# yuzD – Putative disulfide oxidoreductase YuzD in Bacillus subtilis

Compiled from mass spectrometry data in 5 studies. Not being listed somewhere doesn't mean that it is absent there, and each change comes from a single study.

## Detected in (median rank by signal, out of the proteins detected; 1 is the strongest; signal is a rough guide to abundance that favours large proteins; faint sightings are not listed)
- cultured cells  #950 of 1500 (2 studies, 830 to 1100)
- spores and germinating cells  #980 of 1500 (1 study)
- pellicle biofilm  #1500 of 2500 (1 study)

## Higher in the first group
- 3% ethanol (60 min) vs untreated — Bacillus subtilis PY79 wild-type cells — 3.5-fold (n=3)
- 3% ethanol (60 min) vs untreated, in stressosome deletion strain — Bacillus subtilis PY79 cells with clean deletion of rsbRA-rsbS and all other stressosome components — 4.2-fold (n=3)
- 3% ethanol (60 min) vs untreated, in rsbRA/rsbS stop-codon strain — Bacillus subtilis PY79 cells with stop codons in rsbRA and rsbS and deletion of other stressosome components — quantified only in Stop ethanol (n=3)
- 20 h vs 8 h of biofilm growth — pellicle biofilm of Bacillus subtilis NCIB 3610 — 1.6-fold (n=3)